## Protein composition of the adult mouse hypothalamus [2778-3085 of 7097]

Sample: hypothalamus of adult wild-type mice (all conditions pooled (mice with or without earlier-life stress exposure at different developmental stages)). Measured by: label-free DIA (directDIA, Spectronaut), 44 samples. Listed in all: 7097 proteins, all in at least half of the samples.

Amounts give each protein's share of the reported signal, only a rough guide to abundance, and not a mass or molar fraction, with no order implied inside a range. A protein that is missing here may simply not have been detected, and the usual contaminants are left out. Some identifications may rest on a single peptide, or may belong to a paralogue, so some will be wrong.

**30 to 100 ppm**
Abcb11 Bile salt export pump
Abcb8 Mitochondrial potassium channel ATP-binding subunit
Acad12 Acyl-Coenzyme A dehydrogenase family, member 12
Acads Short-chain specific acyl-CoA dehydrogenase, mitochondrial
Adam10 Disintegrin and metalloproteinase domain-containing protein 10
Adcy5 Adenylate cyclase type 5
Adcy8 Adenylate cyclase type 8
Adhfe1 Hydroxyacid-oxoacid transhydrogenase, mitochondrial
Aifm3 Apoptosis-inducing factor 3
Akap5 A-kinase anchor protein 5
Als2 Alsin
Amer2 APC membrane recruitment protein 2
Ankfy1 Rabankyrin-5
Arfgap2 ADP-ribosylation factor GTPase-activating protein 2
Arfgef2 Brefeldin A-inhibited guanine nucleotide-exchange protein 2
Arhgef11 Rho guanine nucleotide exchange factor 11
Arl10 ADP-ribosylation factor-like protein 10
Armc6 Armadillo repeat-containing protein 6
Armt1 Damage-control phosphatase ARMT1
Arvcf Splicing regulator ARVCF
Arxes1/Arxes2 Adipocyte-related X-chromosome expressed sequence 1
Asph Aspartyl/asparaginyl beta-hydroxylase
Atg2b Autophagy-related protein 2 homolog B
Atxn2 Ataxin-2
Bbs7 BBSome complex member BBS7
Blvrb Flavin reductase (NADPH)
Borcs5 BLOC-1-related complex subunit 5
Borcs8 BLOC-1-related complex subunit 8
C9orf72 Guanine nucleotide exchange factor C9orf72 homolog
Cacna1a Voltage-dependent P/Q-type calcium channel subunit alpha-1A
Cacna1b Voltage-dependent N-type calcium channel subunit alpha-1B
Cacnb4 Voltage-dependent L-type calcium channel subunit beta-4
Cald1 Caldesmon 1
Camsap1 Calmodulin-regulated spectrin-associated protein 1
Camsap3 Calmodulin-regulated spectrin-associated protein 3
Capn7 Calpain-7
Cbarp Voltage-dependent calcium channel beta subunit-associated regulatory protein
Cbx5 Chromobox protein homolog 5
Ccdc127 Coiled-coil domain-containing protein 127
Cd63 CD63 antigen
Cdc42ep1 CDC42 effector protein 1
Cdh11 Cadherin-11
Cept1 Choline/ethanolaminephosphotransferase 1
Chmp2a Charged multivesicular body protein 2a
Chn1 N-chimaerin
Clcn6 H(+)/Cl(-) exchange transporter 6
Cmip C-Maf-inducing protein
Cmtr1 Cap-specific mRNA (nucleoside-2'-O-)-methyltransferase 1
Cntnap5a Contactin-associated protein like 5-1
Colgalt1 Procollagen galactosyltransferase 1
Commd3 COMM domain-containing protein 3
Commd5 COMM domain-containing protein 5
Commd8 COMM domain-containing protein 8
Cope Coatomer subunit epsilon
Coq3 Ubiquinone biosynthesis O-methyltransferase, mitochondrial
Coq6 Ubiquinone biosynthesis monooxygenase COQ6, mitochondrial
Cpne5 Copine-5
Cpsf7 Cleavage and polyadenylation specificity factor subunit 7
Crhbp Corticotropin-releasing factor-binding protein
Crtac1 Cartilage acidic protein 1
Cstf2 Cleavage stimulation factor subunit 2
Ctps1 CTP synthase 1
Cttnbp2 Cortactin-binding protein 2
Ctu2 Cytoplasmic tRNA 2-thiolation protein 2
Cul4a Cullin-4A
Dctn3 Dynactin subunit 3
Ddi2 Protein DDI1 homolog 2
Derl2 Derlin-2
Dgki Diacylglycerol kinase iota
Dguok Deoxyguanosine kinase, mitochondrial
Dhodh Dihydroorotate dehydrogenase (quinone), mitochondrial
Dhx36 ATP-dependent DNA/RNA helicase DHX36
Dnaja4 DnaJ homolog subfamily A member 4
Dnajc27 DnaJ homolog subfamily C member 27
Dnal1 Dynein axonemal light chain 1
Dock7 Dedicator of cytokinesis protein 7
Ednrb Endothelin receptor type B
Eef1e1 Eukaryotic translation elongation factor 1 epsilon-1
Eefsec Selenocysteine-specific elongation factor
Efnb1 Ephrin-B1
Eif4e Eukaryotic translation initiation factor 4E
Elp4 Elongator complex protein 4
Emc8 ER membrane protein complex subunit 8
Endog Endonuclease G, mitochondrial
Epha4 Ephrin type-A receptor 4
Eps8 Epidermal growth factor receptor kinase substrate 8
Esyt1 Extended synaptotagmin-1
Exoc6b Exocyst complex component 6B
Ezr Ezrin
Fabp5 Fatty acid-binding protein 5
Faf1 FAS-associated factor 1
Fam120b Constitutive coactivator of peroxisome proliferator-activated receptor gamma
Fam131b Protein FAM131B
Fam219a 2310028H24Rik protein
Fam91a1 Protein FAM91A1
Fgf12 Fibroblast growth factor 12
Fkbp1b Peptidyl-prolyl cis-trans isomerase FKBP1B
Fmn2 Formin-2
Fnta Protein farnesyltransferase/geranylgeranyltransferase type-1 subunit alpha
Ftl1 Ferritin light chain 1
Fxr2 FMR1 autosomal homolog 2
Gabra3 Gamma-aminobutyric acid receptor subunit alpha-3
Gabrg2 Gamma-aminobutyric acid receptor subunit gamma-2
Galk2 N-acetylgalactosamine kinase
Gatd1 Glutamine amidotransferase-like class 1 domain-containing protein 1
Gde1 Glycerophosphodiester phosphodiesterase 1
Gfpt1 Glutamine--fructose-6-phosphate aminotransferase [isomerizing] 1
Gfus GDP-L-fucose synthase
Glrx5 Glutaredoxin-related protein 5, mitochondrial
Glyr1 Cytokine-like nuclear factor N-PAC
Gm20521 Bcl-2-like protein 2
Gm56451 Predicted gene, 56451
Gmppb Mannose-1-phosphate guanylyltransferase catalytic subunit beta
Gns N-acetylglucosamine-6-sulfatase
Golph3 Golgi phosphoprotein 3
Gpt Alanine aminotransferase 1
Grin1 Glutamate receptor ionotropic, NMDA 1
Gtf2i General transcription factor II-I
Gtpbp1 GTP-binding protein 1
Guk1 Guanylate kinase
H1f10 H1 histone family, member X
Habp4 Intracellular hyaluronan-binding protein 4
Heatr5b HEAT repeat-containing protein 5B
Hebp1 Heme-binding protein 1
Hemk2 Methyltransferase HEMK2
Hid1 Protein HID1
Hmgb2 High mobility group protein B2
Hmgcs1 Hydroxymethylglutaryl-CoA synthase, cytoplasmic
Hscb Iron-sulfur cluster co-chaperone protein HscB
Iah1 Isoamyl acetate-hydrolyzing esterase 1 homolog
Iba57 Iron-sulfur cluster assembly factor IBA57, mitochondrial
Igf2 Insulin-like growth factor 2
Igkc Immunoglobulin kappa constant
Igsf21 Immunoglobulin superfamily member 21
Kcnc1 Voltage-gated potassium channel KCNC1
Kcnd3 A-type voltage-gated potassium channel KCND3
Kcnj6 G protein-activated inward rectifier potassium channel 2
Kcnma1 Calcium-activated potassium channel subunit alpha-1
Kgd4 Alpha-ketoglutarate dehydrogenase component 4
Khdrbs2 KH domain-containing, RNA-binding, signal transduction-associated protein 2
Kidins220 Kinase D-interacting substrate of 220 kDa
Krtcap2 Dolichyl-diphosphooligosaccharide--protein glycosyltransferase subunit KCP2
Limch1 LIM and calponin homology domains-containing protein 1
Lpgat1 Acyl-CoA:lysophosphatidylglycerol acyltransferase 1
Lrrc59 Leucine-rich repeat-containing protein 59
Lyplal1 Lysophospholipase-like protein 1
Magoh/Magohb Protein mago nashi homolog
Mark3 MAP/microtubule affinity-regulating kinase 3
Mboat2 Membrane-bound glycerophospholipid O-acyltransferase 2
Mcam Cell surface glycoprotein MUC18
Mcrip1 Mapk-regulated corepressor-interacting protein 1
Mdga2 MAM domain-containing glycosylphosphatidylinositol anchor protein 2
Mfsd6 Major facilitator superfamily domain containing 6
Mlf2 Myeloid leukemia factor 2
Mmab Corrinoid adenosyltransferase MMAB
Mob1b/Mob1a MOB kinase activator 1B
Mob2 MOB kinase activator 2
Mocs3 Adenylyltransferase and sulfurtransferase MOCS3
Mpp3 Membrane associated guanylate kinase-like protein
Mrpl16 Large ribosomal subunit protein uL16m
Mrpl21 Large ribosomal subunit protein bL21m
Mrpl37 Large ribosomal subunit protein mL37
Mrpl41 Large ribosomal subunit protein mL41
Mrps33 Small ribosomal subunit protein mS33
Mtnd1 NADH-ubiquinone oxidoreductase chain 1
Mtx3 Metaxin
Myorg Myogenesis-regulating glycosidase
Nat14 Probable N-acetyltransferase 14
Nbas Neuroblastoma amplified sequence
Nck1 SH2/SH3 adapter protein Nck1
Nectin1 Nectin-1
Nedd4l E3 ubiquitin-protein ligase NEDD4-like
Nfix Nuclear factor 1 X-type
Nmral1 NmrA-like family domain-containing protein 1
Npl N-acetylneuraminate lyase
Nqo2 Ribosyldihydronicotinamide dehydrogenase [quinone]
Nsun2 RNA cytosine C(5)-methyltransferase NSUN2
Nt5c3a Cytosolic 5'-nucleotidase 3A
Nt5c3b 7-methylguanosine phosphate-specific 5'-nucleotidase
Olfm1 Noelin
Osbpl6 Oxysterol-binding protein-related protein 6
Osbpl9 Oxysterol-binding protein
Oxsr1 Serine/threonine-protein kinase OSR1
Paip1 Polyadenylate-binding protein-interacting protein 1
Pals1 Protein PALS1
Parl Presenilin-associated rhomboid-like protein, mitochondrial
Pcdh10 Protocadherin 10
Pde4d Phosphodiesterase
Pdyn Proenkephalin-B
Pepd Xaa-Pro dipeptidase
Pgm2 Phosphopentomutase
Phkb Phosphorylase b kinase regulatory subunit beta
Pi4k2a Phosphatidylinositol 4-kinase type 2-alpha
Pigk GPI-anchor transamidase
Pkp4 Plakophilin-4
Pla2g15 Lysosomal phospholipase A and acyltransferase
Plgrkt Plasminogen receptor (KT)
Pmpca Mitochondrial-processing peptidase subunit alpha
Poldip2 Polymerase delta-interacting protein 2
Poldip3 Polymerase delta-interacting protein 3
Porcn Protein-serine O-palmitoleoyltransferase porcupine
Ppm1f Protein phosphatase 1F
Ppp1r13b Apoptosis-stimulating of p53 protein 1
Ppp6r2 Serine/threonine-protein phosphatase 6 regulatory subunit 2
Pqbp1 Polyglutamine-binding protein 1
Prex1 Phosphatidylinositol 3,4,5-trisphosphate-dependent Rac exchanger 1 protein
Prpf40a Pre-mRNA-processing factor 40 homolog A
Prpf6 Pre-mRNA-processing factor 6
Psmb7 Proteasome subunit beta type-7
Psmd8 26S proteasome non-ATPase regulatory subunit 8
Psme3 Proteasome activator complex subunit 3
Ptk2 Focal adhesion kinase 1
Ptprf Receptor-type tyrosine-protein phosphatase F
Pycr3 Pyrroline-5-carboxylate reductase 3
Q5EBG8 Uncharacterized protein C1orf50 homolog
Q91V76 Ester hydrolase C11orf54 homolog
Q9CPS8 Small membrane A-kinase anchor protein
Q9CRC3 UPF0235 protein C15orf40 homolog
Rab15 Ras-related protein Rab-15
Rab34 Ras-related protein Rab-34
Ralgapa1 Ral GTPase activating protein, alpha subunit 1
Raph1 Ras association (RalGDS/AF-6) and pleckstrin homology domains 1
Rbbp4 Histone-binding protein RBBP4
Rbsn Rabenosyn-5
Rdh14 Retinol dehydrogenase 14
Reps1 RalBP1-associated Eps domain-containing protein 1
Rnf126 E3 ubiquitin-protein ligase RNF126
Rpl21 Large ribosomal subunit protein eL21
Rras Ras-related protein R-Ras
Rrbp1 Ribosome-binding protein 1
Rrp9 U3 small nucleolar RNA-interacting protein 2
Rundc3a RUN domain-containing protein 3A
S100a9 Protein S100-A9
Safb Scaffold attachment factor B1
Sart3 Spliceosome associated factor 3, U4/U6 recycling protein
Scyl1 N-terminal kinase-like protein
Sdc3 Syndecan-3
Serac1 Protein SERAC1
Serpinc1 Antithrombin-III
Serpinh1 Serpin H1
Sf3a1 Splicing factor 3A subunit 1
Shisa7 Protein shisa-7
Slc12a9 Solute carrier family 12 member 9
Slc25a14 Brain mitochondrial carrier protein 1
Slc25a31 ADP/ATP translocase 4
Slc35a1 CMP-sialic acid transporter
Slmap Sarcolemmal membrane-associated protein
Smad2/Smad3/Smad9 Mothers against decapentaplegic homolog 2
Smarca2 SWI/SNF-related matrix-associated actin-dependent regulator of chromatin subfamily A member 2
Snap29 Synaptosomal-associated protein 29
Snapin SNARE-associated protein Snapin
Snx17 Sorting nexin-17
Spart Spartin
Sphk2 Sphingosine kinase 2
Srgap2 SLIT-ROBO Rho GTPase-activating protein 2
Srp54 Signal recognition particle subunit SRP54
Srp72 Signal recognition particle subunit SRP72
Srpk2 SRSF protein kinase 2
Srrt Serrate RNA effector molecule homolog
Ssbp1 Single-stranded DNA-binding protein, mitochondrial
Stk38l Serine/threonine-protein kinase 38-like
Stt3b Dolichyl-diphosphooligosaccharide--protein glycosyltransferase subunit STT3B
Stx16 Syntaxin-16
Surf1 Surfeit locus protein 1
Tagln Transgelin
Tanc2 Protein TANC2
Tdrkh Tudor and KH domain-containing protein
Tfrc Transferrin receptor protein 1
Tgm2 Protein-glutamine gamma-glutamyltransferase 2
Thoc3 THO complex subunit 3
Tigar Fructose-2,6-bisphosphatase TIGAR
Tjp1 Tight junction protein 1
Tkfc Triokinase/FMN cyclase
Tm9sf2 Transmembrane 9 superfamily member 2
Tm9sf4 Transmembrane 9 superfamily member 4
Tmem186 Transmembrane protein 186
Tmem263 Transmembrane protein 263
Tmem87b Transmembrane protein 87B
Tnik non-specific serine/threonine protein kinase
Tor1aip1 Torsin-1A-interacting protein 1
Tph2 Tryptophan 5-hydroxylase 2
Trappc12 Trafficking protein particle complex subunit 12
Tsc1 Hamartin
Tspan6 Tetraspanin-6
Tspan9 Tetraspanin-9
Ttll12 Tubulin--tyrosine ligase-like protein 12
Tusc2 Tumor suppressor candidate 2
Txndc9 Thioredoxin domain-containing protein 9
Txnrd2 Thioredoxin reductase 2, mitochondrial
U2surp U2 snRNP-associated SURP motif-containing protein
Ubxn7 UBX domain-containing protein 7
Ufc1 Ubiquitin-fold modifier-conjugating enzyme 1
Ufl1 E3 UFM1-protein ligase 1
Uros Uroporphyrinogen-III synthase
Usp10 Ubiquitin carboxyl-terminal hydrolase 10
Usp15 Ubiquitin carboxyl-terminal hydrolase 15
Vkorc1l1 Vitamin K epoxide reductase complex subunit 1-like protein 1
Vps13a Intermembrane lipid transfer protein VPS13A
Vps26c Vacuolar protein sorting-associated protein 26C
Vps35l VPS35 endosomal protein-sorting factor-like
Vps39 Vam6/Vps39-like protein
Washc5 WASH complex subunit 5
Wdr41 WD repeat-containing protein 41
Wdr45 WD repeat domain phosphoinositide-interacting protein 4
Wdr77 Methylosome protein WDR77
Wdr82 WD repeat-containing protein 82
Wwox WW domain-containing oxidoreductase
Znf512 Zinc finger protein 512